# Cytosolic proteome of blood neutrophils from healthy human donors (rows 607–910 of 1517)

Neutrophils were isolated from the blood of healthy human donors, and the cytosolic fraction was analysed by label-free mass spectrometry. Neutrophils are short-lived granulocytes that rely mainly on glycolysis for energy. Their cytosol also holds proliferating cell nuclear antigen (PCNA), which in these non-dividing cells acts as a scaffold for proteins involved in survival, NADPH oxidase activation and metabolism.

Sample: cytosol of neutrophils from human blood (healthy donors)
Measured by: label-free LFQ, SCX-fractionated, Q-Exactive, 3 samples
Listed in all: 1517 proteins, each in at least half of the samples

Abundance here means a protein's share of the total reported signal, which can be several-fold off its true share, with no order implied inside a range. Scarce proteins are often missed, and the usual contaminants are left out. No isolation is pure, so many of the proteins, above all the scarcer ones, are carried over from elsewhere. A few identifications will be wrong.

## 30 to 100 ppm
ABRACL (Costars family protein ABRACL)
ACAP1 (Arf-GAP with coiled-coil, ANK repeat and PH domain-containing protein 1) [usual location: recycling endosome membrane]
ACAT2 (Acetyl-CoA acetyltransferase, cytosolic) [usual location: cytoplasm and cytosol]
ACTBL2 (Beta-actin-like protein 2) [usual location: cytoplasm and cytoskeleton]
ACTR1B (Beta-centractin) [usual location: cytoplasm and cytoskeleton]
ADD3 (Gamma-adducin) [usual location: cytoplasm and cytoskeleton]
ADISSP (Adipose-secreted signaling protein) [usual location: secreted]
ADPRS (ADP-ribosylhydrolase ARH3) [usual location: nucleus and cytoplasm]
AHSP (Alpha-hemoglobin-stabilizing protein) [usual location: cytoplasm]
ALDH16A1 (Aldehyde dehydrogenase family 16 member A1)
ANK1 (Ankyrin-1) [usual location: cytoplasm and cytoskeleton]
ANKRD13A (Ankyrin repeat domain-containing protein 13A) [usual location: cell membrane and late endosome]
ANKRD44 (Serine/threonine-protein phosphatase 6 regulatory ankyrin repeat subunit B)
ANP32E (Acidic leucine-rich nuclear phosphoprotein 32 family member E) [usual location: cytoplasm and nucleus]
AP1G1 (AP-1 complex subunit gamma-1) [usual location: Golgi and cytoplasmic vesicle]
AP2B1 (AP-2 complex subunit beta) [usual location: cell membrane and membrane]
ARHGEF6 (Rho guanine nucleotide exchange factor 6) [usual location: cell projection and lamellipodium]
ARMT1 (Damage-control phosphatase ARMT1)
ATP6V1G1 (V-type proton ATPase subunit G 1) [usual location: apical cell membrane]
ATP6V1H (V-type proton ATPase subunit H) [usual location: cytoplasmic vesicle and clathrin-coated vesicle membrane]
B2M (Beta-2-microglobulin) [usual location: secreted and cell surface]
B2RC45 (Serpin B10)
B4DSQ5 (Protein transport protein SEC23)
BANF1 (Barrier-to-autointegration factor) [usual location: nucleus and chromosome]
BAX (Apoptosis regulator BAX) [usual location: mitochondrion and cytoplasm]
BCL2L15 (Bcl-2-like protein 15)
BOLA2 (BolA-like protein 2) [usual location: cytoplasm and nucleus]
BPGM (Bisphosphoglycerate mutase)
BPNT1 (3'(2'),5'-bisphosphate nucleotidase 1)
BUB3 (Mitotic checkpoint protein BUB3) [usual location: nucleus and chromosome]
BZW1 (eIF5-mimic protein 2)
CACYBP (Calcyclin-binding protein) [usual location: nucleus and cytoplasm]
CARD16 (Caspase recruitment domain-containing protein 16)
CARHSP1 (Calcium-regulated heat-stable protein 1) [usual location: cytoplasm and p-body]
CBFB (Core-binding factor subunit beta) [usual location: nucleus]
CBL (E3 ubiquitin-protein ligase CBL) [usual location: cytoplasm and cell membrane]
CBR1 (Carbonyl reductase [NADPH] 1) [usual location: cytoplasm]
CDK3 (Cyclin-dependent kinase 3)
CERT1 (Ceramide transfer protein) [usual location: cytoplasm and Golgi]
CHI3L1 (Chitinase-3-like protein 1) [usual location: secreted and extracellular space]
CLIP1 (CAP-Gly domain-containing linker protein 1) [usual location: cytoplasm and cytoskeleton]
CLTA (Clathrin light chain A) [usual location: cytoplasmic vesicle membrane and membrane]
CLTB (Clathrin light chain B) [usual location: cytoplasmic vesicle membrane and membrane]
COASY (Bifunctional coenzyme A synthase) [usual location: cytoplasm and mitochondrion]
COPG1 (Coatomer subunit gamma-1) [usual location: cytoplasm and Golgi]
COPS2 (COP9 signalosome complex subunit 2) [usual location: cytoplasm and nucleus]
COPS4 (COP9 signalosome complex subunit 4) [usual location: cytoplasm and nucleus]
COPS5 (COP9 signalosome complex subunit 5) [usual location: cytoplasm and cytosol]
CORO1B (Coronin-1B) [usual location: cytoplasm and cytoskeleton]
CPNE2 (Copine-2) [usual location: cytoplasm and nucleus]
CTSS (Cathepsin S) [usual location: lysosome and secreted]
CUL3 (Cullin-3) [usual location: nucleus and Golgi]
CZIB (CXXC motif containing zinc binding protein)
DCPS (m7GpppX diphosphatase) [usual location: cytoplasm and nucleus]
DDI2 (Protein DDI1 homolog 2) [usual location: cytoplasm and cytosol]
DDX1 (ATP-dependent RNA helicase DDX1) [usual location: nucleus and cytoplasm]
DDX19B/DDX19A (ATP-dependent RNA helicase DDX19B) [usual location: cytoplasm and nucleus]
DDX3X/DDX3Y (ATP-dependent RNA helicase DDX3X) [usual location: cell membrane and nucleus]
DDX6 (Probable ATP-dependent RNA helicase DDX6) [usual location: cytoplasm and p-body]
DENR (Density-regulated protein) [usual location: cytoplasm]
DHX15 (ATP-dependent RNA helicase DHX15) [usual location: nucleus and nucleolus]
DIAPH2 (Protein diaphanous homolog 2) [usual location: cytoplasm and cytosol]
DNAJB1 (DnaJ homolog subfamily B member 1) [usual location: cytoplasm and nucleus]
DNAJC8 (DnaJ homolog subfamily C member 8) [usual location: nucleus]
DNAJC9 (DnaJ homolog subfamily C member 9) [usual location: nucleus and cytoplasm]
DOCK8 (Dedicator of cytokinesis protein 8) [usual location: cytoplasm and cell membrane]
DOK3 (Docking protein 3) [usual location: cytoplasm and cell membrane]
DTYMK (Thymidylate kinase)
DUSP23 (Dual specificity protein phosphatase 23) [usual location: cytoplasm and cytosol]
DYNC1I2 (Cytoplasmic dynein 1 intermediate chain 2) [usual location: cytoplasm and cytoskeleton]
DYNC1LI1 (Cytoplasmic dynein 1 light intermediate chain 1) [usual location: cytoplasm and chromosome]
EDF1 (Endothelial differentiation-related factor 1) [usual location: cytoplasm and nucleus]
EEA1 (Early endosome antigen 1) [usual location: cytoplasm and early endosome membrane]
EIF1 (Eukaryotic translation initiation factor 1) [usual location: cytoplasm]
EIF2AK2 (Interferon-induced, double-stranded RNA-activated protein kinase) [usual location: cytoplasm and nucleus]
EIF2S3/EIF2S3B (Eukaryotic translation initiation factor 2 subunit 3) [usual location: cytoplasm and cytosol]
EIF3A (Eukaryotic translation initiation factor 3 subunit A) [usual location: cytoplasm]
EIF3B (Eukaryotic translation initiation factor 3 subunit B) [usual location: cytoplasm and stress granule]
EIF3D (Eukaryotic translation initiation factor 3 subunit D) [usual location: cytoplasm]
EIF3E (Eukaryotic translation initiation factor 3 subunit E) [usual location: cytoplasm and nucleus]
EIF3I (Eukaryotic translation initiation factor 3 subunit I) [usual location: cytoplasm]
EIF3L (Eukaryotic translation initiation factor 3 subunit L) [usual location: cytoplasm]
EIF4B (Eukaryotic translation initiation factor 4B)
EIF4H (Eukaryotic translation initiation factor 4H) [usual location: cytoplasm and perinuclear region]
EIF5 (Eukaryotic translation initiation factor 5) [usual location: cytoplasm]
EIF6 (Eukaryotic translation initiation factor 6) [usual location: cytoplasm and nucleus]
ELAVL1 (ELAV-like protein 1) [usual location: cytoplasm and nucleus]
ELOC (Elongin-C) [usual location: nucleus]
ENSA (Alpha-endosulfine) [usual location: cytoplasm]
EPB41 (Protein 4.1) [usual location: cytoplasm and cytoskeleton]
EPRS1 (Bifunctional glutamate/proline--tRNA ligase) [usual location: cytoplasm and cytosol]
EPS15 (Epidermal growth factor receptor substrate 15) [usual location: cytoplasm and cell membrane]
EPS15L1 (Epidermal growth factor receptor substrate 15-like 1) [usual location: cell membrane and nucleus]
ERH (Enhancer of rudimentary homolog) [usual location: nucleus]
ERO1A (ERO1-like protein alpha) [usual location: endoplasmic reticulum and Golgi]
EWSR1 (RNA-binding protein EWS) [usual location: nucleus and cytoplasm]
FARSB (Phenylalanine--tRNA ligase beta subunit) [usual location: cytoplasm]
FCN1 (Ficolin-1) [usual location: secreted and cell membrane]
FES (Tyrosine-protein kinase Fes/Fps) [usual location: cytoplasm and cytosol]
FGB (Fibrinogen beta chain) [usual location: secreted]
FGD3 (FYVE, RhoGEF and PH domain-containing protein 3) [usual location: cytoplasm and cytoskeleton]
FGG (Fibrinogen gamma chain) [usual location: secreted]
FKBP15 (FK506-binding protein 15) [usual location: cytoplasm and cell projection]
FKBP3 (Peptidyl-prolyl cis-trans isomerase FKBP3) [usual location: nucleus]
FKBP5 (Peptidyl-prolyl cis-trans isomerase FKBP5) [usual location: cytoplasm and nucleus]
FNTA (Protein farnesyltransferase/geranylgeranyltransferase type-1 subunit alpha)
FTL (Ferritin light chain) [usual location: cytoplasmic vesicle and autophagosome]
GALK1 (Galactokinase)
GALT (Galactose-1-phosphate uridylyltransferase)
GANAB (Neutral alpha-glucosidase AB) [usual location: endoplasmic reticulum and Golgi]
GART (Trifunctional purine biosynthetic protein adenosine-3)
GBP2 (Guanylate-binding protein 2) [usual location: cytoplasmic vesicle membrane and Golgi]
GCLC (Glutamate--cysteine ligase catalytic subunit)
GCLM (Glutamate--cysteine ligase regulatory subunit)
GET3 (ATPase GET3) [usual location: cytoplasm and endoplasmic reticulum]
GLO1 (Lactoylglutathione lyase)
GLRX3 (Glutaredoxin-3) [usual location: cytoplasm and cytosol]
GMIP (GEM-interacting protein)
GMPPA (Mannose-1-phosphate guanylyltransferase regulatory subunit alpha) [usual location: cytoplasm]
GMPPB (Mannose-1-phosphate guanylyltransferase catalytic subunit beta) [usual location: cytoplasm]
GPS1 (COP9 signalosome complex subunit 1) [usual location: cytoplasm and nucleus]
GPX1 (Glutathione peroxidase 1) [usual location: cytoplasm and mitochondrion]
GPX4 (Phospholipid hydroperoxide glutathione peroxidase GPX4) [usual location: mitochondrion and cytoplasm]
GRHPR (Glyoxylate reductase/hydroxypyruvate reductase)
GRK6 (G protein-coupled receptor kinase 6) [usual location: membrane]
GSDMD (Gasdermin-D) [usual location: cytoplasm and cytosol]
HAGH (Hydroxyacylglutathione hydrolase, mitochondrial) [usual location: mitochondrion and cytoplasm]
HMGB3 (High mobility group protein B3) [usual location: nucleus and chromosome]
HNRNPF (Heterogeneous nuclear ribonucleoprotein F) [usual location: nucleus and nucleoplasm]
HNRNPH2 (Heterogeneous nuclear ribonucleoprotein H2) [usual location: nucleus and nucleoplasm]
HNRNPR (Heterogeneous nuclear ribonucleoprotein R) [usual location: nucleus and microsome]
HNRNPUL1 (Heterogeneous nuclear ribonucleoprotein U-like protein 1) [usual location: nucleus]
IARS1 (Isoleucine--tRNA ligase, cytoplasmic) [usual location: cytoplasm and cytosol]
IFI16
IFIT2 (Interferon-induced protein with tetratricopeptide repeats 2) [usual location: cytoplasm and endoplasmic reticulum]
IFIT3 (Interferon-induced protein with tetratricopeptide repeats 3) [usual location: cytoplasm and mitochondrion]
IMPA2 (Inositol monophosphatase 2) [usual location: cytoplasm]
IMPDH1 (Inosine-5'-monophosphate dehydrogenase 1) [usual location: cytoplasm and nucleus]
IPO5 (Importin-5) [usual location: cytoplasm and nucleus]
JPT1 (Jupiter microtubule associated homolog 1) [usual location: nucleus and cytoplasm]
KBTBD11 (Kelch repeat and BTB domain-containing protein 11)
KHSRP (Far upstream element-binding protein 2) [usual location: nucleus and cytoplasm]
KNS2 (Kinesin light chain 1)
KPNA4 (Importin subunit alpha-3) [usual location: cytoplasm and nucleus]
LANCL1 (Glutathione S-transferase LANCL1) [usual location: cytoplasm and cell membrane]
LCP2 (Lymphocyte cytosolic protein 2) [usual location: cytoplasm]
LIMS1 (LIM and senescent cell antigen-like-containing domain protein 1) [usual location: cell junction and focal adhesion]
LMNB1 (Lamin-B1) [usual location: nucleus]
LRRFIP2 (Leucine-rich repeat flightless-interacting protein 2)
LRRK2 (Leucine-rich repeat serine/threonine-protein kinase 2) [usual location: cytoplasmic vesicle and perikaryon]
LSM3 (U6 snRNA-associated Sm-like protein LSm3) [usual location: nucleus]
LSM6 (U6 snRNA-associated Sm-like protein LSm6) [usual location: cytoplasm and nucleus]
LXN (Latexin) [usual location: cytoplasm]
LZIC (Protein LZIC)
MAPK3 (Mitogen-activated protein kinase 3) [usual location: cytoplasm and nucleus]
MAPKAPK2 (MAP kinase-activated protein kinase 2) [usual location: cytoplasm and nucleus]
MARK2 (Serine/threonine-protein kinase MARK2) [usual location: cell membrane and cytoplasm]
MAT2A (S-adenosylmethionine synthase isoform type-2)
MAT2B (Methionine adenosyltransferase 2 subunit beta)
MDH2 (Malate dehydrogenase, mitochondrial) [usual location: mitochondrion]
METTL3 (N(6)-adenosine-methyltransferase catalytic subunit METTL3) [usual location: nucleus and cytoplasm]
MOB1A/MOB1B (MOB kinase activator 1A)
MPST (3-mercaptopyruvate sulfurtransferase) [usual location: cytoplasm and mitochondrion]
MX1 (Interferon-induced GTP-binding protein Mx1) [usual location: cytoplasm and endoplasmic reticulum]
NAE1 (NEDD8-activating enzyme E1 regulatory subunit) [usual location: cell membrane]
NANS (N-acetylneuraminate-9-phosphate synthase)
NAP1L1 (Nucleosome assembly protein 1-like 1)
NAP1L4 (Nucleosome assembly protein 1-like 4) [usual location: nucleus and cytoplasm]
NARS1 (Asparagine--tRNA ligase, cytoplasmic) [usual location: cytoplasm]
NASP (Nuclear autoantigenic sperm protein) [usual location: cytoplasm and nucleus]
NHLRC2 (NHL repeat-containing protein 2) [usual location: cytoplasm and cytosol]
NIT1 (Deaminated glutathione amidase) [usual location: mitochondrion and cytoplasm]
NONO (Non-POU domain-containing octamer-binding protein) [usual location: nucleus and nucleolus]
NRBP1 (Nuclear receptor-binding protein) [usual location: cytoplasm and cell cortex]
NT5C3A (Cytosolic 5'-nucleotidase 3A) [usual location: cytoplasm and endoplasmic reticulum]
NUDT5 (ADP-sugar pyrophosphatase) [usual location: nucleus]
ORM1 (Alpha-1-acid glycoprotein 1) [usual location: secreted]
PABPC1 (Polyadenylate-binding protein 1) [usual location: cytoplasm and stress granule]
PABPN1/BCL2L2 (Polyadenylate-binding protein 2) [usual location: nucleus and cytoplasm]
PAFAH1B2 (Platelet-activating factor acetylhydrolase IB subunit alpha2) [usual location: cytoplasm]
PARVG (Gamma-parvin) [usual location: cell junction and focal adhesion]
PAXX (Protein PAXX) [usual location: nucleus and chromosome]
PCBP2 (Poly(rC)-binding protein 2) [usual location: nucleus and cytoplasm]
PCNA (Proliferating cell nuclear antigen) [usual location: nucleus]
PCNP (PEST proteolytic signal-containing nuclear protein) [usual location: nucleus]
PDAP1 (28 kDa heat- and acid-stable phosphoprotein)
PDCD6 (Programmed cell death protein 6) [usual location: endoplasmic reticulum and cytoplasmic vesicle]
PDIA4 (Protein disulfide-isomerase A4) [usual location: endoplasmic reticulum and melanosome]
PDIA6 (Protein disulfide-isomerase A6) [usual location: endoplasmic reticulum and cell membrane]
PEF1 (Peflin) [usual location: cytoplasm and endoplasmic reticulum]
PFDN2 (Prefoldin subunit 2) [usual location: nucleus and cytoplasm]
PFDN5 (Prefoldin subunit 5) [usual location: nucleus and cytoplasm]
PIK3CD (Phosphatidylinositol 4,5-bisphosphate 3-kinase catalytic subunit delta isoform) [usual location: cytoplasm]
PIK3R1 (Phosphatidylinositol 3-kinase regulatory subunit alpha)
PITHD1 (PITH domain-containing protein 1) [usual location: cytoplasm]
PKN1 (Serine/threonine-protein kinase N1) [usual location: cytoplasm and nucleus]
PLCB2 (1-phosphatidylinositol 4,5-bisphosphate phosphodiesterase beta-2)
PMM2 (Phosphomannomutase 2) [usual location: cytoplasm]
PPCS (Phosphopantothenate--cysteine ligase)
PPID (Peptidyl-prolyl cis-trans isomerase D) [usual location: cytoplasm and nucleus]
PPP2CB (Serine/threonine-protein phosphatase 2A catalytic subunit beta isoform) [usual location: cytoplasm and nucleus]
PPP6R1 (Serine/threonine-protein phosphatase 6 regulatory subunit 1) [usual location: cytoplasm]
PRPSAP2 (Phosphoribosyl pyrophosphate synthase-associated protein 2)
PSAP (Prosaposin) [usual location: lysosome and secreted]
PSMB10 (Proteasome subunit beta type-10) [usual location: cytoplasm and nucleus]
PSMB7 (Proteasome subunit beta type-7) [usual location: cytoplasm and nucleus]
PSMC1 (26S proteasome regulatory subunit 4) [usual location: cytoplasm and nucleus]
PSMC4 (26S proteasome regulatory subunit 6B) [usual location: cytoplasm and nucleus]
PSMC5 (26S proteasome regulatory subunit 8) [usual location: cytoplasm and nucleus]
PSMC6 (26S proteasome regulatory subunit 10B) [usual location: cytoplasm and nucleus]
PSMD1 (26S proteasome non-ATPase regulatory subunit 1)
PSMD10 (26S proteasome non-ATPase regulatory subunit 10) [usual location: cytoplasm and nucleus]
PSMD12 (26S proteasome non-ATPase regulatory subunit 12)
PSMD5 (26S proteasome non-ATPase regulatory subunit 5)
PSMD6 (26S proteasome non-ATPase regulatory subunit 6)
PSMD7 (26S proteasome non-ATPase regulatory subunit 7)
PSMD9 (26S proteasome non-ATPase regulatory subunit 9)
PSTPIP1 (Proline-serine-threonine phosphatase-interacting protein 1) [usual location: cytoplasm and cell membrane]
PSTPIP2 (Proline-serine-threonine phosphatase-interacting protein 2) [usual location: cytoplasm and membrane]
PTK2B (Protein-tyrosine kinase 2-beta) [usual location: cytoplasm and perinuclear region]
PYGB (Glycogen phosphorylase, brain form)
QARS1 (Glutamine--tRNA ligase) [usual location: cytoplasm and cytosol]
QDPR (Dihydropteridine reductase)
RAB10 (Ras-related protein Rab-10) [usual location: cytoplasmic vesicle membrane and Golgi]
RAB21 (Ras-related protein Rab-21) [usual location: endoplasmic reticulum and Golgi]
RAB8A (Ras-related protein Rab-8A) [usual location: cell membrane and Golgi]
RAB8B (Ras-related protein Rab-8B) [usual location: cell membrane and cytoplasmic vesicle]
RACK1 (Small ribosomal subunit protein RACK1) [usual location: cell membrane and cytoplasm]
RARS1 (Arginine--tRNA ligase, cytoplasmic) [usual location: cytoplasm and cytosol]
RASAL3 (RAS protein activator like-3) [usual location: cytoplasm and cell cortex]
RASSF2 (Ras association domain-containing protein 2) [usual location: nucleus and cytoplasm]
RBM8A (RNA-binding protein 8A) [usual location: nucleus and cytoplasm]
RBP7 (Retinoid-binding protein 7) [usual location: cytoplasm]
RCC2 (Protein RCC2) [usual location: nucleus and nucleolus]
RGS14 (Regulator of G-protein signaling 14) [usual location: nucleus and pml body]
RHEB (GTP-binding protein Rheb) [usual location: endomembrane system and lysosome]
RO60 (RNA-binding protein RO60) [usual location: cytoplasm]
RPA3 (Replication protein A 14 kDa subunit) [usual location: nucleus]
RPIA (Ribose-5-phosphate isomerase)
RPLP2 (Large ribosomal subunit protein P2)
RRAGA/RRAGB (Ras-related GTP-binding protein A) [usual location: cytoplasm and nucleus]
RRAGC (Ras-related GTP-binding protein C) [usual location: cytoplasm and nucleus]
RTCB (RNA-splicing ligase RtcB homolog) [usual location: nucleus and cytoplasm]
RUVBL1 (RuvB-like 1) [usual location: nucleus and nucleoplasm]
RUVBL2 (RuvB-like 2) [usual location: nucleus and nucleoplasm]
SASH3 (SAM and SH3 domain-containing protein 3)
SCRN1 (Secernin-1) [usual location: cytoplasm]
SEC24C (Protein transport protein Sec24C) [usual location: cytoplasmic vesicle and copii-coated vesicle membrane]
SEC31A (Protein transport protein Sec31A) [usual location: cytoplasm and cytoplasmic vesicle]
SEPHS1 (Selenide, water dikinase 1) [usual location: cell membrane and nucleus]
SEPTIN2 (Septin-2) [usual location: cytoplasm and cytoskeleton]
SEPTIN5 (Septin-5) [usual location: cytoplasm and cytoskeleton]
SERBP1 (SERPINE1 mRNA-binding protein 1) [usual location: cytoplasm and nucleus]
SERPINB8 (Serpin B8) [usual location: cytoplasm]
SF3A1 (Splicing factor 3A subunit 1) [usual location: nucleus]
SF3B3 (Splicing factor 3B subunit 3) [usual location: nucleus]
SH3GL1 (Endophilin-A2) [usual location: cytoplasm and early endosome membrane]
SH3GLB1 (Endophilin-B1) [usual location: cytoplasm and Golgi]
SIPA1 (Signal-induced proliferation-associated protein 1) [usual location: nucleus and cytoplasm]
SKP1 (S-phase kinase-associated protein 1)
SMCHD1 (Structural maintenance of chromosomes flexible hinge domain-containing protein 1) [usual location: chromosome]
SNCA (Alpha-synuclein) [usual location: cytoplasm and membrane]
SNRPA (U1 small nuclear ribonucleoprotein A) [usual location: nucleus]
SNRPD2 (Small nuclear ribonucleoprotein Sm D2) [usual location: cytoplasm and cytosol]
SNRPD3 (Small nuclear ribonucleoprotein Sm D3) [usual location: cytoplasm and cytosol]
SNX1 (Sorting nexin-1) [usual location: endosome membrane and Golgi]
SNX6 (Sorting nexin-6) [usual location: early endosome and early endosome membrane]
SOD2 (Superoxide dismutase [Mn], mitochondrial) [usual location: mitochondrion]
SORD (Sorbitol dehydrogenase) [usual location: mitochondrion and cell projection]
SPTA1 (Spectrin alpha chain, erythrocytic 1) [usual location: cytoplasm and cytoskeleton]
SRSF1 (Serine/arginine-rich splicing factor 1) [usual location: cytoplasm and nucleus]
SRSF2 (Serine/arginine-rich splicing factor 2) [usual location: nucleus and nucleoplasm]
STK38 (Serine/threonine-protein kinase 38) [usual location: nucleus and cytoplasm]
STRAP (Serine-threonine kinase receptor-associated protein) [usual location: cytoplasm and nucleus]
SUGT1 (Protein SGT1 homolog) [usual location: cytoplasm and nucleus]
SULT1B1 (Sulfotransferase 1B1) [usual location: cytoplasm]
SWAP70 (Switch-associated protein 70) [usual location: cytoplasm and cell membrane]
THEMIS2 (Protein THEMIS2) [usual location: nucleus and cytoplasm]
THYN1 (Thymocyte nuclear protein 1) [usual location: nucleus]
TMPO (Lamina-associated polypeptide 2, isoform alpha) [usual location: nucleus and chromosome]
TNPO3 (Transportin-3) [usual location: nucleus and cytoplasm]
TRIM21 (E3 ubiquitin-protein ligase TRIM21) [usual location: cytoplasm and cytoplasmic vesicle]
TRIM25 (E3 ubiquitin/ISG15 ligase TRIM25) [usual location: cytoplasm and stress granule]
TSTD1 (Thiosulfate:glutathione sulfurtransferase) [usual location: cytoplasm and perinuclear region]
UBA2 (SUMO-activating enzyme subunit 2) [usual location: cytoplasm and nucleus]
UBA3 (NEDD8-activating enzyme E1 catalytic subunit)
UBA6 (Ubiquitin-like modifier-activating enzyme 6)
UBA7 (Ubiquitin-like modifier-activating enzyme 7) [usual location: cytoplasm and nucleus]
UBE2I (SUMO-conjugating enzyme UBC9) [usual location: nucleus and cytoplasm]
UBE2K (Ubiquitin-conjugating enzyme E2 K) [usual location: cytoplasm]
UBE2M (NEDD8-conjugating enzyme Ubc12)
UBLCP1 (Ubiquitin-like domain-containing CTD phosphatase 1) [usual location: nucleus]
UBQLN1 (Ubiquilin-1) [usual location: cytoplasm and nucleus]
USP9X (Ubiquitin carboxyl-terminal hydrolase 9X) [usual location: cytoplasm and cytosol]
VARS1 (Valine--tRNA ligase)
VBP1 (Prefoldin subunit 3) [usual location: cytoplasm and nucleus]
VPS26B (Vacuolar protein sorting-associated protein 26B) [usual location: cytoplasm and membrane]
VRK1 (Serine/threonine-protein kinase VRK1) [usual location: nucleus and cytoplasm]
VTA1 (Vacuolar protein sorting-associated protein VTA1 homolog) [usual location: cytoplasm and endosome membrane]
WBP2 (WW domain-binding protein 2) [usual location: cytoplasm and nucleus]
WDR44 (WD repeat-containing protein 44) [usual location: cytoplasm and cytosol]
XPO7 (Exportin-7) [usual location: cytoplasm and nucleus]
XPOT (Exportin-T) [usual location: nucleus and cytoplasm]
YBX1 (Y-box-binding protein 1) [usual location: cytoplasm and nucleus]